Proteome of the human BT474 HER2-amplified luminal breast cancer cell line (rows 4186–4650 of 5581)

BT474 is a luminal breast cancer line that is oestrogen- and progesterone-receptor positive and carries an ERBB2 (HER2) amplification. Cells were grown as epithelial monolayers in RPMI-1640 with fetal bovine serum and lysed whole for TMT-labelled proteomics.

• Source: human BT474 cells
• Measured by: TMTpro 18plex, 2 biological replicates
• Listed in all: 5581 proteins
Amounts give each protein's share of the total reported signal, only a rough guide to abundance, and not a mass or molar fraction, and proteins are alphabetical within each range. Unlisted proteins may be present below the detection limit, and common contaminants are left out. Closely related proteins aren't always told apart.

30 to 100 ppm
• AAK1, AP2-associated protein kinase 1
• ABCA12, Glucosylceramide transporter ABCA12
• ABCA2, ATP-binding cassette sub-family A member 2
• ABCC4, ATP-binding cassette sub-family C member 4
• ABHD4, (Lyso)-N-acylphosphatidylethanolamine lipase
• ABL2, Tyrosine-protein kinase ABL2
• ABRAXAS2, BRISC complex subunit Abraxas 2
• ADAM15, Disintegrin and metalloproteinase domain-containing protein 15
• ADD3, Gamma-adducin
• AFAP1, Actin filament-associated protein 1
• AGPAT1, 1-acyl-sn-glycerol-3-phosphate acyltransferase alpha
• AGRN, Agrin
• ALAD, Delta-aminolevulinic acid dehydratase
• ALG11, GDP-Man:Man(3)GlcNAc(2)-PP-Dol alpha-1,2-mannosyltransferase
• ALG8, Dolichyl pyrophosphate Glc1Man9GlcNAc2 alpha-1,3-glucosyltransferase
• ALG9, Alpha-1,2-mannosyltransferase ALG9
• AMDHD2, N-acetylglucosamine-6-phosphate deacetylase
• AMFR, E3 ubiquitin-protein ligase AMFR
• AMPD2, AMP deaminase 2
• ANKRD22, Ankyrin repeat domain-containing protein 22
• ANKRD50, Ankyrin repeat domain-containing protein 50
• ANP32E, Acidic leucine-rich nuclear phosphoprotein 32 family member E
• APIP, Methylthioribulose-1-phosphate dehydratase
• APOBEC3F, DNA dC->dU-editing enzyme APOBEC-3F
• ARAF, Serine/threonine-protein kinase A-Raf
• ARHGEF28, Rho guanine nucleotide exchange factor 28
• ARID4A, AT-rich interactive domain-containing protein 4A
• ARL6, ADP-ribosylation factor-like protein 6
• ARL6IP1, ADP-ribosylation factor-like protein 6-interacting protein 1
• ASDURF, ASNSD1 upstream open reading frame protein
• ATAD3B, ATPase family AAA domain-containing protein 3B
• ATG101, Autophagy-related protein 101
• ATG5, Autophagy protein 5
• ATP11B, Phospholipid-transporting ATPase IF
• ATP2B4, Plasma membrane calcium-transporting ATPase 4
• ATP5F1E, ATP synthase F(1) complex subunit epsilon, mitochondrial
• ATPAF1, ATP synthase mitochondrial F1 complex assembly factor 1
• BAG3, BAG family molecular chaperone regulator 3
• BAP1, Ubiquitin carboxyl-terminal hydrolase BAP1
• BLOC1S2, Biogenesis of lysosome-related organelles complex 1 subunit 2
• BLTP3B, Bridge-like lipid transfer protein family member 3B
• BRCA1, Breast cancer type 1 susceptibility protein
• BRCC3, Lys-63-specific deubiquitinase BRCC36
• BRF1, Transcription factor IIIB 90 kDa subunit
• BSG, Basigin
• BUD23, 18S rRNA (guanine-N(7))-methyltransferase
• C11orf54, Ester hydrolase C11orf54
• C5orf24, UPF0461 protein C5orf24
• C7orf25, UPF0415 protein C7orf25
• CADPS2, Calcium-dependent secretion activator 2
• CASC3, Protein CASC3
• CBS, Cystathionine beta-synthase
• CCDC124, Coiled-coil domain-containing protein 124
• CCDC25, Coiled-coil domain-containing protein 25
• CCDC50, Coiled-coil domain-containing protein 50
• CCDC51, Mitochondrial potassium channel
• CCDC93, Coiled-coil domain-containing protein 93
• CCNA2, Cyclin-A2
• CCNB2, G2/mitotic-specific cyclin-B2
• CCNT1, Cyclin-T1
• CD276, CD276 antigen
• CD44, CD44 antigen
• CD47, Leukocyte surface antigen CD47
• CD82, CD82 antigen
• CDK4, Cyclin-dependent kinase 4
• CDK8, Cyclin-dependent kinase 8
• CDR2L, Cerebellar degeneration-related protein 2-like
• CENPM, Centromere protein M
• CENPN, Centromere protein N
• CEP131, Centrosomal protein of 131 kDa
• CEP350, Centrosome-associated protein 350
• CEP44, Centrosomal protein of 44 kDa
• CEP97, Centrosomal protein of 97 kDa
• CERS2, Ceramide synthase 2
• CHEK2, Serine/threonine-protein kinase Chk2
• CIAO2A, Cytosolic iron-sulfur assembly component 2A
• CKAP2, Cytoskeleton-associated protein 2
• CKB, Creatine kinase B-type
• CLIP2, CAP-Gly domain-containing linker protein 2
• CLP1, Polyribonucleotide 5'-hydroxyl-kinase Clp1
• CNOT3, CCR4-NOT transcription complex subunit 3
• CNPY3, Protein canopy homolog 3
• COA1, Cytochrome c oxidase assembly factor 1 homolog
• COMMD8, COMM domain-containing protein 8
• COQ10B, Coenzyme Q-binding protein COQ10 homolog B, mitochondrial
• COQ5, 2-methoxy-6-polyprenyl-1,4-benzoquinol methylase, mitochondrial
• CRTC1, CREB-regulated transcription coactivator 1
• CSNK1E, Casein kinase I isoform epsilon
• CSNK1G3, Casein kinase I isoform gamma-3
• CSTF2, Cleavage stimulation factor subunit 2
• CTH, Cystathionine gamma-lyase
• CTIF, CBP80/20-dependent translation initiation factor
• CUL7, Cullin-7
• CXorf38, Uncharacterized protein CXorf38
• CZIB, CXXC motif containing zinc binding protein
• DCAF10, DDB1- and CUL4-associated factor 10
• DCUN1D5, DCN1-like protein 5
• DDRGK1, DDRGK domain-containing protein 1
• DENND4C, DENN domain-containing protein 4C
• DERL1, Derlin-1
• DHRS3, Short-chain dehydrogenase/reductase 3
• DHX57, Putative ATP-dependent RNA helicase DHX57
• DIPK2A, Divergent protein kinase domain 2A
• DMAC2L, ATP synthase subunit s, mitochondrial
• DMAP1, DNA methyltransferase 1-associated protein 1
• DMXL1, DmX-like protein 1
• DNA2, DNA replication ATP-dependent helicase/nuclease DNA2
• DNAJA3, DnaJ homolog subfamily A member 3, mitochondrial
• DNAJC15, DnaJ homolog subfamily C member 15
• DPH2, 2-(3-amino-3-carboxypropyl)histidine synthase subunit 2
• DTX3L, E3 ubiquitin-protein ligase DTX3L
• DYNLL1, Dynein light chain 1, cytoplasmic
• DYNLT1, Dynein light chain Tctex-type 1
• ECHDC1, Ethylmalonyl-CoA decarboxylase
• EDEM3, ER degradation-enhancing alpha-mannosidase-like protein 3
• EGLN1, Egl nine homolog 1
• EIF2AK4, eIF-2-alpha kinase GCN2
• ELMO2, Engulfment and cell motility protein 2
• ELMO3, Engulfment and cell motility protein 3
• EMC10, ER membrane protein complex subunit 10
• ENSA, Alpha-endosulfine
• EP300, Histone acetyltransferase p300
• EPM2AIP1, EPM2A-interacting protein 1
• ERCC6L, DNA excision repair protein ERCC-6-like
• ESRP2, Epithelial splicing regulatory protein 2
• ESRRA, Steroid hormone receptor ERR1
• FA2H, Fatty acid 2-hydroxylase
• FAM177A1, Protein FAM177A1
• FAM83A, Protein FAM83A
• FANCA, Fanconi anemia group A protein
• FAR2, Fatty acyl-CoA reductase 2
• FBH1, F-box DNA helicase 1
• FBLIM1, Filamin-binding LIM protein 1
• FBXL8, F-box/LRR-repeat protein 8
• FDX1, Adrenodoxin, mitochondrial
• FEM1B, Protein fem-1 homolog B
• FIGNL1, Fidgetin-like protein 1
• FIZ1, Flt3-interacting zinc finger protein 1
• FMNL1, Formin-like protein 1
• FOXK1, Forkhead box protein K1
• FOXK2, Forkhead box protein K2
• FOXO3, Forkhead box protein O3
• GALNS, N-acetylgalactosamine-6-sulfatase
• GALNT1, Polypeptide N-acetylgalactosaminyltransferase 1
• GEMIN6, Gem-associated protein 6
• GIT2, ARF GTPase-activating protein GIT2
• GLRX5, Glutaredoxin-related protein 5, mitochondrial
• GM2A, Ganglioside GM2 activator
• GNAI2, Guanine nucleotide-binding protein G(i) subunit alpha-2
• GOLM1, Golgi membrane protein 1
• GOSR1, Golgi SNAP receptor complex member 1
• GPAM, Glycerol-3-phosphate acyltransferase 1, mitochondrial
• GPAT4, Glycerol-3-phosphate acyltransferase 4
• GPR108, Protein GPR108
• GRHL2, Grainyhead-like protein 2 homolog
• GTF2H2, General transcription factor IIH subunit 2
• GTF3C3, General transcription factor 3C polypeptide 3
• GTPBP2, GTP-binding protein 2
• GUK1, Guanylate kinase
• H2AC20, Histone H2A type 2-C
• H2BC1, Histone H2B type 1-A
• H3-3A, Histone H3.3
• H3Y2, Histone H3.X
• HAUS5, HAUS augmin-like complex subunit 5
• HIRIP3, HIRA-interacting protein 3
• IAH1, Isoamyl acetate-hydrolyzing esterase 1 homolog
• IFT25, Intraflagellar transport protein 25 homolog
• IMPA2, Inositol monophosphatase 2
• IRAK1, Interleukin-1 receptor-associated kinase 1
• IRF2BP2, Interferon regulatory factor 2-binding protein 2
• IRF2BPL, Probable E3 ubiquitin-protein ligase IRF2BPL
• IRS1, Insulin receptor substrate 1
• ISOC2, Isochorismatase domain-containing protein 2
• JADE3, Protein Jade-3
• JUND, Transcription factor JunD
• KDM4B, Lysine-specific demethylase 4B
• KHDRBS3, KH domain-containing, RNA-binding, signal transduction-associated protein 3
• KIAA1143, Uncharacterized protein KIAA1143
• KIAA1191, Putative monooxygenase p33MONOX
• KIAA2013, Uncharacterized protein KIAA2013
• KIF18A, Kinesin-like protein KIF18A
• KIN, DNA/RNA-binding protein KIN17
• KMT2A, Histone-lysine N-methyltransferase 2A
• KMT2C, Histone-lysine N-methyltransferase 2C
• L3HYPDH, Trans-3-hydroxy-L-proline dehydratase
• LAMA5, Laminin subunit alpha-5
• LAMTOR1, Ragulator complex protein LAMTOR1
• LATS1, Serine/threonine-protein kinase LATS1
• LENG8, Leukocyte receptor cluster member 8
• LEO1, RNA polymerase-associated protein LEO1
• LETMD1, LETM1 domain-containing protein 1
• LIMCH1, LIM and calponin homology domains-containing protein 1
• LMO7, LIM domain only protein 7
• LPGAT1, Acyl-CoA:lysophosphatidylglycerol acyltransferase 1
• LRP10, Low-density lipoprotein receptor-related protein 10
• LRR1, Leucine-rich repeat protein 1
• LRRFIP2, Leucine-rich repeat flightless-interacting protein 2
• LRWD1, Leucine-rich repeat and WD repeat-containing protein 1
• LSM14A, Protein LSM14 homolog A
• LSM2, U6 snRNA-associated Sm-like protein LSm2
• LSM3, U6 snRNA-associated Sm-like protein LSm3
• LYRM2, LYR motif-containing protein 2
• MAD1L1, Mitotic spindle assembly checkpoint protein MAD1
• MAD2L1, Mitotic spindle assembly checkpoint protein MAD2A
• MADD, MAP kinase-activating death domain protein
• MAFG, Transcription factor MafG
• MAN1A1, Mannosyl-oligosaccharide 1,2-alpha-mannosidase IA
• MAP3K20, Mitogen-activated protein kinase kinase kinase 20
• MAP4K2, Mitogen-activated protein kinase kinase kinase kinase 2
• MAP7D3, MAP7 domain-containing protein 3
• MAPRE3, Microtubule-associated protein RP/EB family member 3
• MASTL, Serine/threonine-protein kinase greatwall
• MCAM, Cell surface glycoprotein MUC18
• MCUB, Calcium uniporter regulatory subunit MCUb, mitochondrial
• MEA1, Male-enhanced antigen 1
• MEAK7, MTOR-associated protein MEAK7
• MED25, Mediator of RNA polymerase II transcription subunit 25
• MED29, Mediator of RNA polymerase II transcription subunit 29
• METTL1, tRNA (guanine-N(7)-)-methyltransferase
• MFF, Mitochondrial fission factor
• MGAT1, Alpha-1,3-mannosyl-glycoprotein 2-beta-N-acetylglucosaminyltransferase
• MIB1, E3 ubiquitin-protein ligase MIB1
• MICAL3, [F-actin]-monooxygenase MICAL3
• MICALL1, MICAL-like protein 1
• MIGA1, Mitoguardin 1
• MLST8, Target of rapamycin complex subunit LST8
• MLXIP, MLX-interacting protein
• MMS22L, Protein MMS22-like
• MOB4, MOB-like protein phocein
• MOCOS, Molybdenum cofactor sulfurase
• MOCS1, Molybdenum cofactor biosynthesis protein 1
• MPHOSPH6, M-phase phosphoprotein 6
• MPHOSPH8, M-phase phosphoprotein 8
• MRPL43, Large ribosomal subunit protein mL43
• MT-ND1, NADH-ubiquinone oxidoreductase chain 1
• MTAP, S-methyl-5'-thioadenosine phosphorylase
• MTG1, Mitochondrial ribosome-associated GTPase 1
• MTMR2, Phosphatidylinositol-3,5-bisphosphate 3-phosphatase MTMR2
• MTO1, 5-taurinomethyluridine-[tRNA] synthase subunit MTO1, mitochondrial
• MTRR, Methionine synthase reductase
• NAA20, N-alpha-acetyltransferase 20
• NANP, N-acylneuraminate-9-phosphatase
• NCKIPSD, NCK-interacting protein with SH3 domain
• NCS1, Neuronal calcium sensor 1
• NDUFA12, NADH dehydrogenase [ubiquinone] 1 alpha subcomplex subunit 12
• NDUFAF3, NADH dehydrogenase [ubiquinone] 1 alpha subcomplex assembly factor 3
• NEBL, Nebulette
• NEDD1, Protein NEDD1
• NGDN, Neuroguidin
• NME7, Nucleoside diphosphate kinase homolog 7
• NPAT, Protein NPAT
• NR3C1, Glucocorticoid receptor
• NRM, Nurim
• NSD3, Histone-lysine N-methyltransferase NSD3
• NSRP1, Nuclear speckle splicing regulatory protein 1
• NSUN4, 5-cytosine rRNA methyltransferase NSUN4
• NUDT12, NAD-capped RNA hydrolase NUDT12
• NUSAP1, Nucleolar and spindle-associated protein 1
• OSBPL10, Oxysterol-binding protein-related protein 10
• OXR1, Oxidation resistance protein 1
• P3H1, Prolyl 3-hydroxylase 1
• PACSIN3, Protein kinase C and casein kinase substrate in neurons protein 3
• PAIP2, Polyadenylate-binding protein-interacting protein 2
• PAM16, Mitochondrial import inner membrane translocase subunit TIM16
• PAN2, PAN2-PAN3 deadenylation complex catalytic subunit PAN2
• PCYOX1L, Prenylcysteine oxidase 1-like
• PDSS2, All trans-polyprenyl-diphosphate synthase PDSS2
• PFKFB2, 6-phosphofructo-2-kinase/fructose-2,6-bisphosphatase 2
• PFKFB3, 6-phosphofructo-2-kinase/fructose-2,6-bisphosphatase 3
• PHC3, Polyhomeotic-like protein 3
• PHLDB2, Pleckstrin homology-like domain family B member 2
• PI4KB, Phosphatidylinositol 4-kinase beta
• PIGG, GPI ethanolamine phosphate transferase 2, catalytic subunit
• PIGN, GPI ethanolamine phosphate transferase 1
• PIK3CA, Phosphatidylinositol 4,5-bisphosphate 3-kinase catalytic subunit alpha isoform
• PIKFYVE, 1-phosphatidylinositol 3-phosphate 5-kinase
• PLCG1, 1-phosphatidylinositol 4,5-bisphosphate phosphodiesterase gamma-1
• PLCH1, 1-phosphatidylinositol 4,5-bisphosphate phosphodiesterase eta-1
• PLEKHG3, Pleckstrin homology domain-containing family G member 3
• PLEKHM2, Pleckstrin homology domain-containing family M member 2
• PLIN2, Perilipin-2
• PLXNA1, Plexin-A1
• PLXNB1, Plexin-B1
• PMM1, Phosphomannomutase 1
• PNPLA4, Patatin-like phospholipase domain-containing protein 4
• PODXL, Podocalyxin
• POGK, Pogo transposable element with KRAB domain
• POLR2D, DNA-directed RNA polymerase II subunit RPB4
• POLR2H, DNA-directed RNA polymerases I, II, and III subunit RPABC3
• POLR3C, DNA-directed RNA polymerase III subunit RPC3
• POLR3D, DNA-directed RNA polymerase III subunit RPC4
• POLR3F, DNA-directed RNA polymerase III subunit RPC6
• POMP, Proteasome maturation protein
• PPIP5K1, Inositol hexakisphosphate and diphosphoinositol-pentakisphosphate kinase 1
• PPP1CA, Serine/threonine-protein phosphatase PP1-alpha catalytic subunit
• PPP1R13B, Apoptosis-stimulating of p53 protein 1
• PPP1R21, Protein phosphatase 1 regulatory subunit 21
• PPP4R3B, Serine/threonine-protein phosphatase 4 regulatory subunit 3B
• PRC1, Protein regulator of cytokinesis 1
• PRDM10, PR domain zinc finger protein 10
• PRKACA, cAMP-dependent protein kinase catalytic subunit alpha
• PRKD2, Serine/threonine-protein kinase D2
• PRMT9, Protein arginine N-methyltransferase 9
• PRPF18, Pre-mRNA-splicing factor 18
• PRUNE1, Exopolyphosphatase PRUNE1
• PTAR1, Protein prenyltransferase alpha subunit repeat-containing protein 1
• PTDSS2, Phosphatidylserine synthase 2
• PTPN21, Tyrosine-protein phosphatase non-receptor type 21
• PTRHD1, Putative peptidyl-tRNA hydrolase PTRHD1
• PUM2, Pumilio homolog 2
• PWP1, Periodic tryptophan protein 1 homolog
• QNG1, Queuosine 5'-phosphate N-glycosylase/hydrolase
• QSOX1, Sulfhydryl oxidase 1
• RAB31, Ras-related protein Rab-31
• RAB32, Ras-related protein Rab-32
• RAB6D, Ras-related protein Rab-6D
• RABEP2, Rab GTPase-binding effector protein 2
• RAD18, E3 ubiquitin-protein ligase RAD18
• RALGPS2, Ras-specific guanine nucleotide-releasing factor RalGPS2
• RALYL, RNA-binding Raly-like protein
• RANBP6, Ran-binding protein 6
• RAP1A, Ras-related protein Rap-1A
• RASAL2, Ras GTPase-activating protein nGAP
• RASSF7, Ras association domain-containing protein 7
• RB1CC1, RB1-inducible coiled-coil protein 1
• RBBP8NL, RBBP8 N-terminal-like protein
• RBBP9, Serine hydrolase RBBP9
• RBFOX2, RNA binding protein fox-1 homolog 2
• RBIS, Ribosomal biogenesis factor
• RBM15B, Putative RNA-binding protein 15B
• RBM41, RNA-binding protein 41
• RBMXL1, RNA binding motif protein, X-linked-like-1
• RC3H2, Roquin-2
• REEP3, Receptor expression-enhancing protein 3
• RFT1, Man(5)GlcNAc(2)-PP-dolichol translocation protein RFT1
• RFTN1, Raftlin
• RHOA, Transforming protein RhoA
• RIOK1, Serine/threonine-protein kinase RIO1
• RIOK2, Serine/threonine-protein kinase RIO2
• RIOX1, Ribosomal oxygenase 1
• RIPK2, Receptor-interacting serine/threonine-protein kinase 2
• RIPOR1, Rho family-interacting cell polarization regulator 1
• RMI1, RecQ-mediated genome instability protein 1
• RNASEL, 2-5A-dependent ribonuclease
• RNF113A, E3 ubiquitin-protein ligase RNF113A
• RNPS1, RNA-binding protein with serine-rich domain 1
• RPE, Ribulose-phosphate 3-epimerase
• RPF1, Ribosome production factor 1
• RPS29, Small ribosomal subunit protein uS14
• RPS6KA4, Ribosomal protein S6 kinase alpha-4
• RRAGB, Ras-related GTP-binding protein B
• RSL24D1, Probable ribosome biogenesis protein RLP24
• RSRC2, Arginine/serine-rich coiled-coil protein 2
• RTL8C, Retrotransposon Gag-like protein 8C
• S100A8, Protein S100-A8
• SAMD4A, Protein Smaug homolog 1
• SARM1, NAD(+) hydrolase SARM1
• SBF2, Myotubularin-related protein 13
• SCAF1, Splicing factor, arginine/serine-rich 19
• SCD, Stearoyl-CoA desaturase
• SCPEP1, Retinoid-inducible serine carboxypeptidase
• SCRN3, Secernin-3
• SEC11C, Signal peptidase complex catalytic subunit SEC11C
• SEPTIN5, Septin-5
• SERINC1, Serine incorporator 1
• SERPINB8, Serpin B8
• SETD1A, Histone-lysine N-methyltransferase SETD1A
• SETD2, Histone-lysine N-methyltransferase SETD2
• SF3B6, Splicing factor 3B subunit 6
• SHC1, SHC-transforming protein 1
• SHPRH, E3 ubiquitin-protein ligase SHPRH
• SIL1, Nucleotide exchange factor SIL1
• SIPA1, Signal-induced proliferation-associated protein 1
• SIRT1, NAD-dependent protein deacetylase sirtuin-1
• SLC12A4, Solute carrier family 12 member 4
• SLC16A7, Monocarboxylate transporter 2
• SLC20A1, Sodium-dependent phosphate transporter 1
• SLC30A1, Proton-coupled zinc antiporter SLC30A1
• SLC38A1, Sodium-coupled neutral amino acid symporter 1
• SLC39A7, Zinc transporter SLC39A7
• SLC49A4, Solute carrier family 49 member 4
• SLC4A7, Sodium bicarbonate cotransporter 3
• SLC7A1, High affinity cationic amino acid transporter 1
• SMG6, Telomerase-binding protein EST1A
• SMYD2, N-lysine methyltransferase SMYD2
• SNX13, Sorting nexin-13
• SNX25, Sorting nexin-25
• SNX4, Sorting nexin-4
• SORBS2, Sorbin and SH3 domain-containing protein 2
• SP100, Nuclear autoantigen Sp-100
• SPAG1, Sperm-associated antigen 1
• SRC, Proto-oncogene tyrosine-protein kinase Src
• SRSF4, Serine/arginine-rich splicing factor 4
• SSH2, Protein phosphatase Slingshot homolog 2
• SSR4, Translocon-associated protein subunit delta
• STAT6, Signal transducer and activator of transcription 6
• STEAP3, Metalloreductase STEAP3
• STK10, Serine/threonine-protein kinase 10
• SUN2, SUN domain-containing protein 2
• SURF1, Surfeit locus protein 1
• SURF2, Surfeit locus protein 2
• TAF6, Transcription initiation factor TFIID subunit 6
• TAF9B, Transcription initiation factor TFIID subunit 9B
• TAP2, Antigen peptide transporter 2
• TBC1D17, TBC1 domain family member 17
• TBCEL, Tubulin-specific chaperone cofactor E-like protein
• TCIRG1, V-type proton ATPase 116 kDa subunit a 3
• TDG, G/T mismatch-specific thymine DNA glycosylase
• TFAP4, Transcription factor AP-4
• THOC6, THO complex subunit 6
• TIGAR, Fructose-2,6-bisphosphatase TIGAR
• TIMM29, Mitochondrial import inner membrane translocase subunit Tim29
• TJAP1, Tight junction-associated protein 1
• TMX4, Thioredoxin-related transmembrane protein 4
• TOP3A, DNA topoisomerase 3-alpha
• TPBG, Trophoblast glycoprotein
• TPRKB, EKC/KEOPS complex subunit TPRKB
• TRAPPC10, Trafficking protein particle complex subunit 10
• TRAPPC12, Trafficking protein particle complex subunit 12
• TRIM26, Tripartite motif-containing protein 26
• TRMT13, tRNA:m(4)X modification enzyme TRM13 homolog
• TRMT2A, tRNA (uracil-5-)-methyltransferase homolog A
• TSC1, Hamartin
• TSPYL1, Testis-specific Y-encoded-like protein 1
• TTC13, Tetratricopeptide repeat protein 13
• TUT1, Speckle targeted PIP5K1A-regulated poly(A) polymerase
• TUT7, Terminal uridylyltransferase 7
• TXNDC15, Thioredoxin domain-containing protein 15
• TYMS, Thymidylate synthase
• UBAP2, Ubiquitin-associated protein 2
• UBB, Polyubiquitin-B
• UBE2Q1, Ubiquitin-conjugating enzyme E2 Q1
• UBE2Q2, Ubiquitin-conjugating enzyme E2 Q2
• UBL5, Ubiquitin-like protein 5
• UFM1, Ubiquitin-fold modifier 1
• UHRF2, E3 ubiquitin-protein ligase UHRF2
• UPF3B, Regulator of nonsense transcripts 3B
• USP13, Ubiquitin carboxyl-terminal hydrolase 13
• VMA21, Vacuolar ATPase assembly integral membrane protein VMA21
• VPS36, Vacuolar protein-sorting-associated protein 36
• VPS37B, Vacuolar protein sorting-associated protein 37B
• VPS54, Vacuolar protein sorting-associated protein 54
• VTCN1, V-set domain-containing T-cell activation inhibitor 1
• WDR37, WD repeat-containing protein 37
• WDR41, WD repeat-containing protein 41
• WDR62, WD repeat-containing protein 62
• WDR72, WD repeat-containing protein 72
• WDR77, Methylosome protein WDR77
• WDR91, WD repeat-containing protein 91
• WWC1, Protein KIBRA
• WWP1, NEDD4-like E3 ubiquitin-protein ligase WWP1
• XPR1, Solute carrier family 53 member 1
• XRCC4, DNA repair protein XRCC4
• YJU2, Splicing factor YJU2
• YJU2B, Probable splicing factor YJU2B
• ZFHX3, Zinc finger homeobox protein 3
• ZMAT2, Zinc finger matrin-type protein 2
• ZMIZ2, Zinc finger MIZ domain-containing protein 2
• ZMYM2, Zinc finger MYM-type protein 2
• ZNF451, E3 SUMO-protein ligase ZNF451
• ZNF806, Zinc finger protein 806
• ZNRD2, Protein ZNRD2
• ZRANB2, Zinc finger Ran-binding domain-containing protein 2
• ZWILCH, Protein zwilch homolog
• ZWINT, Outer kinetochore KNL1 complex subunit ZWINT